## Enteropathogenic E. coli EPEC-2 infection versus uninfected human SNU-C5 colorectal cancer cells (rows 1–292 of 584)

SNU-C5 colorectal cancer cells were infected for 2 hours with EPEC-2 and compared with uninfected cells. EPEC-2 is one of a set of engineered enteropathogenic E. coli strains that deliver reduced, defined sets of type III secretion effectors. The study used these strains to relate the intimin receptor Tir to caspase-4-dependent pyroptosis in intestinal epithelial cells. Lysates include bacteria attached to the cells.

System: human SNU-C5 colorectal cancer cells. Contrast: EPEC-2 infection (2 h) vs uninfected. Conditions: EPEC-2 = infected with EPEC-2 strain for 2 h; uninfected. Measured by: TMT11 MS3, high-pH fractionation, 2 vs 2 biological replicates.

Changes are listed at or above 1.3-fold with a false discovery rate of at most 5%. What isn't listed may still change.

Of 7869 proteins tested, 581 were higher and 3 lower in “EPEC-2” than in “uninfected”.

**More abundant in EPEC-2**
symbol	protein	matched species	fold	replicates agreeing
cspA	Cold shock protein CspA	Escherichia coli	220-fold	2/2
sodA	Superoxide dismutase [Mn]	Escherichia coli	150-fold	2/2
sucD	Succinate--CoA ligase [ADP-forming] subunit alpha	Escherichia coli	130-fold	2/2
rpsF	Small ribosomal subunit protein bS6	Escherichia coli	120-fold	2/2
apt	Adenine phosphoribosyltransferase	Escherichia coli	120-fold	2/2
rplJ	Large ribosomal subunit protein uL10	Escherichia coli	120-fold	2/2
rpoZ	DNA-directed RNA polymerase subunit omega	Escherichia coli	110-fold	2/2
bcp	Peroxiredoxin Bcp	Escherichia coli	110-fold	2/2
yeaD	Putative glucose-6-phosphate 1-epimerase	Escherichia coli	110-fold	2/2
cydA	Cytochrome bd-I ubiquinol oxidase subunit 1	Escherichia coli	110-fold	2/2
rcsB	Transcriptional regulatory protein RcsB	Escherichia coli	110-fold	2/2
rplD	Large ribosomal subunit protein uL4	Escherichia coli	100-fold	2/2
ubiK	Ubiquinone biosynthesis accessory factor UbiK	Escherichia coli	100-fold	2/2
secG	Protein-export membrane protein SecG	Escherichia coli	99-fold	2/2
purA	Adenylosuccinate synthetase	Escherichia coli	99-fold	2/2
ihfA	Integration host factor subunit alpha	Escherichia coli	98-fold	2/2
ydcY	Uncharacterized protein YdcY	Escherichia coli	97-fold	2/2
lepB	Signal peptidase I	Escherichia coli	94-fold	2/2
aceF	Dihydrolipoyllysine-residue acetyltransferase component of pyruvate dehydrogenase complex	Escherichia coli	90-fold	2/2
orn	Oligoribonuclease	Escherichia coli	89-fold	2/2
ydgA	Protein YdgA	Escherichia coli	88-fold	2/2
proQ	RNA chaperone ProQ	Escherichia coli	87-fold	2/2
cspE	Cold shock-like protein CspE	Escherichia coli	87-fold	2/2
glnH	Glutamine-binding periplasmic protein	Escherichia coli	85-fold	2/2
grcA	Autonomous glycyl radical cofactor	Escherichia coli	82-fold	2/2
tmaR	Pole-localizer protein TmaR	Escherichia coli	81-fold	2/2
hupA	DNA-binding protein HU-alpha	Escherichia coli	80-fold	2/2
lptB	Lipopolysaccharide export system ATP-binding protein LptB	Escherichia coli	79-fold	2/2
rpsJ	Small ribosomal subunit protein uS10	Escherichia coli	79-fold	2/2
bamC	Outer membrane protein assembly factor BamC	Escherichia coli	78-fold	2/2
pykF	Pyruvate kinase I	Escherichia coli	78-fold	2/2
hns	DNA-binding protein H-NS	Escherichia coli	78-fold	2/2
thyA	Thymidylate synthase	Escherichia coli	77-fold	2/2
hscA	Chaperone protein HscA	Escherichia coli	76-fold	2/2
purC	Phosphoribosylaminoimidazole-succinocarboxamide synthase	Escherichia coli	74-fold	2/2
stpA	DNA-binding protein StpA	Escherichia coli	73-fold	2/2
ompX	Outer membrane protein X	Escherichia coli	71-fold	2/2
tpx	Thiol peroxidase	Escherichia coli	70-fold	2/2
traT	TraT complement resistance protein	Escherichia coli	69-fold	2/2
ptsI	Phosphoenolpyruvate-protein phosphotransferase	Escherichia coli	69-fold	2/2
gpmI	2,3-bisphosphoglycerate-independent phosphoglycerate mutase	Escherichia coli	68-fold	2/2
rpmA	Large ribosomal subunit protein bL27	Escherichia coli	67-fold	2/2
tdh	L-threonine 3-dehydrogenase	Escherichia coli	66-fold	2/2
yajQ	Nucleotide-binding protein YajQ	Escherichia coli	66-fold	2/2
rplV	Large ribosomal subunit protein uL22	Escherichia coli	64-fold	2/2
pyrH	Uridylate kinase	Escherichia coli	63-fold	2/2
fldA	Flavodoxin 1	Escherichia coli	63-fold	2/2
rpsR	Small ribosomal subunit protein bS18	Escherichia coli	62-fold	2/2
rpmG	Large ribosomal subunit protein bL33	Escherichia coli	61-fold	2/2
accD	Acetyl-coenzyme A carboxylase carboxyl transferase subunit beta	Escherichia coli	61-fold	2/2
entB	Enterobactin synthase component B	Escherichia coli	61-fold	2/2
dsbA	Thiol:disulfide interchange protein DsbA	Escherichia coli	60-fold	2/2
rplU	Large ribosomal subunit protein bL21	Escherichia coli	60-fold	2/2
rplL	Large ribosomal subunit protein bL12	Escherichia coli	59-fold	2/2
nadE	NH(3)-dependent NAD(+) synthetase	Escherichia coli	59-fold	2/2
fbp	Fructose-1,6-bisphosphatase class 1	Escherichia coli	58-fold	2/2
glmS	Glutamine--fructose-6-phosphate aminotransferase [isomerizing]	Escherichia coli	58-fold	2/2
codA	Cytosine deaminase	Escherichia coli	57-fold	2/2
pal	Peptidoglycan-associated lipoprotein	Escherichia coli	57-fold	2/2
atpG	ATP synthase gamma chain	Escherichia coli	57-fold	2/2
pfkA	ATP-dependent 6-phosphofructokinase isozyme 1	Escherichia coli	57-fold	2/2
upp	Uracil phosphoribosyltransferase	Escherichia coli	57-fold	2/2
ahpC	Alkyl hydroperoxide reductase C	Escherichia coli	56-fold	2/2
rplE	Large ribosomal subunit protein uL5	Escherichia coli	55-fold	2/2
serS	Serine--tRNA ligase	Escherichia coli	55-fold	2/2
aspC	Aspartate aminotransferase	Escherichia coli	55-fold	2/2
rplT	Large ribosomal subunit protein bL20	Escherichia coli	55-fold	2/2
pepB	Peptidase B	Escherichia coli	55-fold	2/2
rpmD	Large ribosomal subunit protein uL30	Escherichia coli	54-fold	2/2
rpsL	Small ribosomal subunit protein uS12	Escherichia coli	54-fold	2/2
eptC	Phosphoethanolamine transferase EptC	Escherichia coli	54-fold	2/2
rpsG	Small ribosomal subunit protein uS7	Escherichia coli	54-fold	2/2
metQ	D-methionine-binding lipoprotein MetQ	Escherichia coli	54-fold	2/2
tktA	Transketolase 1	Escherichia coli	54-fold	2/2
skp	Chaperone protein Skp	Escherichia coli	54-fold	2/2
cirA	Colicin I receptor	Escherichia coli	54-fold	2/2
trxA	Thioredoxin 1	Escherichia coli	54-fold	2/2
atpA	ATP synthase subunit alpha	Escherichia coli	53-fold	2/2
rpsO	Small ribosomal subunit protein uS15	Escherichia coli	53-fold	2/2
nfsB	Oxygen-insensitive NAD(P)H nitroreductase	Escherichia coli	53-fold	2/2
rpsN	Small ribosomal subunit protein uS14	Escherichia coli	53-fold	2/2
ymgD	Uncharacterized protein YmgD	Escherichia coli	53-fold	2/2
glnB	Nitrogen regulatory protein P-II 1	Escherichia coli	53-fold	2/2
selD	Selenide, water dikinase	Escherichia coli	53-fold	2/2
adk	Adenylate kinase	Escherichia coli	52-fold	2/2
rpe	Ribulose-phosphate 3-epimerase	Escherichia coli	52-fold	2/2
can	Carbonic anhydrase 2	Escherichia coli	52-fold	2/2
ridA	2-iminobutanoate/2-iminopropanoate deaminase	Escherichia coli	52-fold	2/2
dapA	4-hydroxy-tetrahydrodipicolinate synthase	Escherichia coli	52-fold	2/2
yoaB	RutC family protein YoaB	Escherichia coli	52-fold	2/2
rpsS	Small ribosomal subunit protein uS19	Escherichia coli	51-fold	2/2
nrdF	Ribonucleoside-diphosphate reductase 2 subunit beta	Escherichia coli	51-fold	2/2
purM	Phosphoribosylformylglycinamidine cyclo-ligase	Escherichia coli	51-fold	2/2
sucA	2-oxoglutarate dehydrogenase E1 component	Escherichia coli	51-fold	2/2
ptsG	PTS system glucose-specific EIICB component	Escherichia coli	51-fold	2/2
deoD	Purine nucleoside phosphorylase DeoD-type	Escherichia coli	51-fold	2/2
maeB	NADP-dependent malic enzyme	Escherichia coli	50-fold	2/2
adhE	Bifunctional aldehyde-alcohol dehydrogenase AdhE	Escherichia coli	50-fold	2/2
ydgH	Protein YdgH	Escherichia coli	49-fold	2/2
glpQ	Glycerophosphodiester phosphodiesterase, periplasmic	Escherichia coli	49-fold	2/2
fruK	1-phosphofructokinase	Escherichia coli	49-fold	2/2
accC	Biotin carboxylase	Escherichia coli	49-fold	2/2
infC	Translation initiation factor IF-3	Escherichia coli	49-fold	2/2
ansB	L-asparaginase 2	Escherichia coli	49-fold	2/2
mipA	MltA-interacting protein	Escherichia coli	49-fold	2/2
asd	Aspartate-semialdehyde dehydrogenase	Escherichia coli	48-fold	2/2
yfgM	Ancillary SecYEG translocon subunit	Escherichia coli	48-fold	2/2
prmB	Ribosomal protein uL3 glutamine methyltransferase	Escherichia coli	48-fold	2/2
lpdA	Dihydrolipoyl dehydrogenase	Escherichia coli	48-fold	2/2
glnS	Glutamine--tRNA ligase	Escherichia coli	48-fold	2/2
rplS	Large ribosomal subunit protein bL19	Escherichia coli	47-fold	2/2
talB	Transaldolase B	Escherichia coli	47-fold	2/2
lrp	Leucine-responsive regulatory protein	Escherichia coli	47-fold	2/2
exbD	Biopolymer transport protein ExbD	Escherichia coli	47-fold	2/2
groES	Co-chaperonin GroES	Escherichia coli	47-fold	2/2
frr	Ribosome-recycling factor	Escherichia coli	47-fold	2/2
lpp	Major outer membrane lipoprotein Lpp	Escherichia coli	47-fold	2/2
pgk	Phosphoglycerate kinase	Escherichia coli	46-fold	2/2
ptsH	Phosphocarrier protein HPr	Escherichia coli	46-fold	2/2
tldD	Metalloprotease TldD	Escherichia coli	46-fold	2/2
pyrB	Aspartate carbamoyltransferase catalytic subunit	Escherichia coli	46-fold	2/2
gapA	Glyceraldehyde-3-phosphate dehydrogenase A	Escherichia coli	46-fold	2/2
rpsT	Small ribosomal subunit protein bS20	Escherichia coli	46-fold	2/2
crr	PTS system glucose-specific EIIA component	Escherichia coli	45-fold	2/2
fusA	Elongation factor G	Escherichia coli	45-fold	2/2
groEL	Chaperonin GroEL	Escherichia coli	45-fold	2/2
pntB	NAD(P) transhydrogenase subunit beta	Escherichia coli	44-fold	2/2
rpsA	Small ribosomal subunit protein bS1	Escherichia coli	44-fold	2/2
dnaK	Chaperone protein DnaK	Escherichia coli	44-fold	2/2
rpoB	DNA-directed RNA polymerase subunit beta	Escherichia coli	44-fold	2/2
ileS	Isoleucine--tRNA ligase	Escherichia coli	44-fold	2/2
ygiM	Uncharacterized protein YgiM	Escherichia coli	44-fold	2/2
leuS	Leucine--tRNA ligase	Escherichia coli	44-fold	2/2
dppA	Dipeptide-binding protein	Escherichia coli	44-fold	2/2
eno	Enolase	Escherichia coli	44-fold	2/2
rplR	Large ribosomal subunit protein uL18	Escherichia coli	44-fold	2/2
rpsQ	Small ribosomal subunit protein uS17	Escherichia coli	43-fold	2/2
aroA	3-phosphoshikimate 1-carboxyvinyltransferase	Escherichia coli	43-fold	2/2
ppa	Inorganic pyrophosphatase	Escherichia coli	43-fold	2/2
mprA	Transcriptional repressor MprA	Escherichia coli	43-fold	2/2
rplO	Large ribosomal subunit protein uL15	Escherichia coli	43-fold	2/2
pta	Phosphate acetyltransferase	Escherichia coli	43-fold	2/2
rsuA	Ribosomal small subunit pseudouridine synthase A	Escherichia coli	43-fold	2/2
slyB	Outer membrane lipoprotein SlyB	Escherichia coli	43-fold	2/2
etk	Tyrosine-protein kinase etk	Escherichia coli	43-fold	2/2
rplW	Large ribosomal subunit protein uL23	Escherichia coli	43-fold	2/2
hemL	Glutamate-1-semialdehyde 2,1-aminomutase	Escherichia coli	42-fold	2/2
cpxR	Transcriptional regulatory protein CpxR	Escherichia coli	42-fold	2/2
rplN	Large ribosomal subunit protein uL14	Escherichia coli	42-fold	2/2
malE	Maltose/maltodextrin-binding periplasmic protein	Escherichia coli	42-fold	2/2
slyD	FKBP-type peptidyl-prolyl cis-trans isomerase SlyD	Escherichia coli	42-fold	2/2
aroC	Chorismate synthase	Escherichia coli	41-fold	2/2
hpt	Hypoxanthine phosphoribosyltransferase	Escherichia coli	41-fold	2/2
rplI	Large ribosomal subunit protein bL9	Escherichia coli	41-fold	2/2
pnp	Polyribonucleotide nucleotidyltransferase	Escherichia coli	41-fold	2/2
sucB	Dihydrolipoyllysine-residue succinyltransferase component of 2-oxoglutarate dehydrogenase complex	Escherichia coli	41-fold	2/2
CXCL2	C-X-C motif chemokine 2	Homo sapiens	40-fold	2/2
pflB	Formate acetyltransferase 1	Escherichia coli	40-fold	2/2
nusA	Transcription termination/antitermination protein NusA	Escherichia coli	40-fold	2/2
fbaA	Fructose-bisphosphate aldolase class 2	Escherichia coli	40-fold	2/2
icd	Isocitrate dehydrogenase [NADP]	Escherichia coli	39-fold	2/2
tsf	Elongation factor Ts	Escherichia coli	39-fold	2/2
trpA	Tryptophan synthase alpha chain	Escherichia coli	39-fold	2/2
tcyJ	L-cystine-binding protein TcyJ	Escherichia coli	39-fold	2/2
yfcZ	UPF0381 protein YfcZ	Escherichia coli	39-fold	2/2
panC	Pantothenate synthetase	Escherichia coli	38-fold	2/2
uspE	Universal stress protein E	Escherichia coli	38-fold	2/2
fliC	Flagellin	Escherichia coli	38-fold	2/2
atpD	ATP synthase subunit beta	Escherichia coli	38-fold	2/2
atpF	ATP synthase subunit b	Escherichia coli	38-fold	2/2
rpsI	Small ribosomal subunit protein uS9	Escherichia coli	38-fold	2/2
ackA	Acetate kinase	Escherichia coli	38-fold	2/2
prlC	Oligopeptidase A	Escherichia coli	38-fold	2/2
hmp	Flavohemoprotein	Escherichia coli	37-fold	2/2
clpP	ATP-dependent Clp protease proteolytic subunit	Escherichia coli	37-fold	2/2
rpsE	Small ribosomal subunit protein uS5	Escherichia coli	37-fold	2/2
ahpF	Alkyl hydroperoxide reductase subunit F	Escherichia coli	37-fold	2/2
CXCL3	C-X-C motif chemokine 3	Homo sapiens	37-fold	2/2
rplM	Large ribosomal subunit protein uL13	Escherichia coli	37-fold	2/2
rpoA	DNA-directed RNA polymerase subunit alpha	Escherichia coli	37-fold	2/2
rplC	Large ribosomal subunit protein uL3	Escherichia coli	37-fold	2/2
glyA	Serine hydroxymethyltransferase	Escherichia coli	37-fold	2/2
mdh	Malate dehydrogenase	Escherichia coli	37-fold	2/2
fepB	Ferric enterobactin-binding periplasmic protein FepB	Escherichia coli	37-fold	2/2
maoP	Macrodomain Ori protein	Escherichia coli	37-fold	2/2
ispD	2-C-methyl-D-erythritol 4-phosphate cytidylyltransferase	Escherichia coli	37-fold	2/2
mgtA	Magnesium-transporting ATPase, P-type 1	Escherichia coli	37-fold	2/2
tig	Trigger factor	Escherichia coli	37-fold	2/2
rpmE	Large ribosomal subunit protein bL31	Escherichia coli	36-fold	2/2
rplF	Large ribosomal subunit protein uL6	Escherichia coli	36-fold	2/2
udp	Uridine phosphorylase	Escherichia coli	36-fold	2/2
rpmB	Large ribosomal subunit protein bL28	Escherichia coli	36-fold	2/2
rpmC	Large ribosomal subunit protein uL29	Escherichia coli	36-fold	2/2
fnr	Fumarate and nitrate reduction regulatory protein	Escherichia coli	36-fold	2/2
purF	Amidophosphoribosyltransferase	Escherichia coli	35-fold	2/2
iscU	Iron-sulfur cluster assembly scaffold protein IscU	Escherichia coli	35-fold	2/2
ydfZ	Putative selenoprotein YdfZ	Escherichia coli	35-fold	2/2
rpsC	Small ribosomal subunit protein uS3	Escherichia coli	35-fold	2/2
rraA	Regulator of ribonuclease activity A	Escherichia coli	35-fold	2/2
rpsK	Small ribosomal subunit protein uS11	Escherichia coli	35-fold	2/2
serA	D-3-phosphoglycerate dehydrogenase	Escherichia coli	35-fold	2/2
yeiP	Elongation factor P-like protein	Escherichia coli	35-fold	2/2
kdsA	2-dehydro-3-deoxyphosphooctonate aldolase	Escherichia coli	35-fold	2/2
ybiS	Probable L,D-transpeptidase YbiS	Escherichia coli	34-fold	2/2
nusG	Transcription termination/antitermination protein NusG	Escherichia coli	34-fold	2/2
gstA	Glutathione S-transferase GstA	Escherichia coli	34-fold	2/2
pyrF	Orotidine 5'-phosphate decarboxylase	Escherichia coli	34-fold	2/2
rplP	Large ribosomal subunit protein uL16	Escherichia coli	34-fold	2/2
pgm	Phosphoglucomutase	Escherichia coli	34-fold	2/2
degQ	Periplasmic pH-dependent serine endoprotease DegQ	Escherichia coli	34-fold	2/2
minD	Septum site-determining protein MinD	Escherichia coli	34-fold	2/2
speA	Biosynthetic arginine decarboxylase	Escherichia coli	34-fold	2/2
grpE	Protein GrpE	Escherichia coli	33-fold	2/2
prmA	Ribosomal protein L11 methyltransferase	Escherichia coli	33-fold	2/2
glpD	Aerobic glycerol-3-phosphate dehydrogenase	Escherichia coli	33-fold	2/2
tyrS	Tyrosine--tRNA ligase	Escherichia coli	33-fold	2/2
rpsU	Small ribosomal subunit protein bS21	Escherichia coli	33-fold	2/2
fabA	3-hydroxydecanoyl-[acyl-carrier-protein] dehydratase	Escherichia coli	33-fold	2/2
rpsB	Small ribosomal subunit protein uS2	Escherichia coli	33-fold	2/2
znuA	High-affinity zinc uptake system protein ZnuA	Escherichia coli	33-fold	2/2
proP	Proline/betaine transporter	Escherichia coli	33-fold	2/2
fur	Ferric uptake regulation protein	Escherichia coli	33-fold	2/2
ribC	Riboflavin synthase	Escherichia coli	33-fold	2/2
deoB	Phosphopentomutase	Escherichia coli	32-fold	2/2
lysS	Lysine--tRNA ligase	Escherichia coli	32-fold	2/2
hslU	ATP-dependent protease ATPase subunit HslU	Escherichia coli	32-fold	2/2
yciI	Protein YciI	Escherichia coli	32-fold	2/2
gcvP	Glycine dehydrogenase (decarboxylating)	Escherichia coli	32-fold	2/2
entE	Enterobactin synthase component E	Escherichia coli	32-fold	2/2
hldD	ADP-L-glycero-D-manno-heptose-6-epimerase	Escherichia coli	32-fold	2/2
yncE	Uncharacterized protein YncE	Escherichia coli	32-fold	2/2
speB	Agmatinase	Escherichia coli	32-fold	2/2
gmd	GDP-mannose 4,6-dehydratase	Escherichia coli	32-fold	2/2
nuoE	NADH-quinone oxidoreductase subunit E	Escherichia coli	32-fold	2/2
yihI	Der GTPase-activating protein YihI	Escherichia coli	32-fold	2/2
mlaC	Intermembrane phospholipid transport system binding protein MlaC	Escherichia coli	32-fold	2/2
nrdD	Anaerobic ribonucleoside-triphosphate reductase	Escherichia coli	32-fold	2/2
ucpA	Oxidoreductase UcpA	Escherichia coli	32-fold	2/2
slyA	Transcriptional regulator SlyA	Escherichia coli	32-fold	2/2
htpG	Chaperone protein HtpG	Escherichia coli	31-fold	2/2
proS	Proline--tRNA ligase	Escherichia coli	31-fold	2/2
ydfG	NADP-dependent 3-hydroxy acid dehydrogenase YdfG	Escherichia coli	31-fold	2/2
secB	Protein-export protein SecB	Escherichia coli	31-fold	2/2
fkpA	FKBP-type peptidyl-prolyl cis-trans isomerase FkpA	Escherichia coli	31-fold	2/2
acpP	Acyl carrier protein	Escherichia coli	31-fold	2/2
tpiA	Triosephosphate isomerase	Escherichia coli	31-fold	2/2
lolB	Outer-membrane lipoprotein LolB	Escherichia coli	31-fold	2/2
pepN	Aminopeptidase N	Escherichia coli	31-fold	2/2
dapD	2,3,4,5-tetrahydropyridine-2,6-dicarboxylate N-succinyltransferase	Escherichia coli	30-fold	2/2
prs	Ribose-phosphate pyrophosphokinase	Escherichia coli	30-fold	2/2
rpoC	DNA-directed RNA polymerase subunit beta'	Escherichia coli	30-fold	2/2
nlpD	Murein hydrolase activator NlpD	Escherichia coli	30-fold	2/2
coaBC	Coenzyme A biosynthesis bifunctional protein CoaBC	Escherichia coli	30-fold	2/2
purH	Bifunctional purine biosynthesis protein PurH	Escherichia coli	30-fold	2/2
yebC	Probable transcriptional regulatory protein YebC	Escherichia coli	30-fold	2/2
aceE	Pyruvate dehydrogenase E1 component	Escherichia coli	30-fold	2/2
purD	Phosphoribosylamine--glycine ligase	Escherichia coli	30-fold	2/2
narG	Respiratory nitrate reductase 1 alpha chain	Escherichia coli	30-fold	2/2
alaA	Glutamate-pyruvate aminotransferase AlaA	Escherichia coli	29-fold	2/2
gyrB	DNA gyrase subunit B	Escherichia coli	29-fold	2/2
hslV	ATP-dependent protease subunit HslV	Escherichia coli	29-fold	2/2
tolC	Outer membrane protein TolC	Escherichia coli	29-fold	2/2
aroG	Phospho-2-dehydro-3-deoxyheptonate aldolase, Phe-sensitive	Escherichia coli	29-fold	2/2
rpsP	Small ribosomal subunit protein bS16	Escherichia coli	29-fold	2/2
ppiB	Peptidyl-prolyl cis-trans isomerase B	Escherichia coli	29-fold	2/2
ftsZ	Cell division protein FtsZ	Escherichia coli	29-fold	2/2
mrcB	Penicillin-binding protein 1B	Escherichia coli	29-fold	2/2
ftsH	ATP-dependent zinc metalloprotease FtsH	Escherichia coli	29-fold	2/2
carB	Carbamoyl phosphate synthase large chain	Escherichia coli	29-fold	2/2
degP	Periplasmic serine endoprotease DegP	Escherichia coli	28-fold	2/2
prfC	Peptide chain release factor RF3	Escherichia coli	28-fold	2/2
fruB	Multiphosphoryl transfer protein	Escherichia coli	28-fold	2/2
ybhC	Putative acyl-CoA thioester hydrolase YbhC	Escherichia coli	28-fold	2/2
guaA	GMP synthase [glutamine-hydrolyzing]	Escherichia coli	28-fold	2/2
ffh	Signal recognition particle protein	Escherichia coli	28-fold	2/2
nusB	Transcription antitermination protein NusB	Escherichia coli	28-fold	2/2
uspF	Universal stress protein F	Escherichia coli	28-fold	2/2
rpsD	Small ribosomal subunit protein uS4	Escherichia coli	28-fold	2/2
glpA	Anaerobic glycerol-3-phosphate dehydrogenase subunit A	Escherichia coli	28-fold	2/2
sspA	Stringent starvation protein A	Escherichia coli	27-fold	2/2
ribD	Riboflavin biosynthesis protein RibD	Escherichia coli	27-fold	2/2
rne	Ribonuclease E	Escherichia coli	27-fold	2/2
fepA	Ferrienterobactin receptor	Escherichia coli	27-fold	2/2
infB	Translation initiation factor IF-2	Escherichia coli	27-fold	2/2
fabG	3-oxoacyl-[acyl-carrier-protein] reductase FabG	Escherichia coli	27-fold	2/2
rbfA	30S ribosome-binding factor	Escherichia coli	27-fold	2/2
menB	1,4-dihydroxy-2-naphthoyl-CoA synthase	Escherichia coli	27-fold	2/2
glmM	Phosphoglucosamine mutase	Escherichia coli	27-fold	2/2
gfcE	Putative polysaccharide export protein GfcE	Escherichia coli	27-fold	2/2

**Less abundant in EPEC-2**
symbol	protein	fold	replicates agreeing
SERPINB6	Serpin B6	1.9-fold	2/2
TXNIP	Thioredoxin-interacting protein	1.8-fold	2/2
TGFBI	Transforming growth factor-beta-induced protein ig-h3	1.3-fold	2/2

The increases are almost entirely E. coli proteins from bound bacteria. They are not detected in uninfected cells, so their fold values indicate bacterial presence, not induction. Host changes are few and small, with serpin B6, TXNIP and TGFBI lower.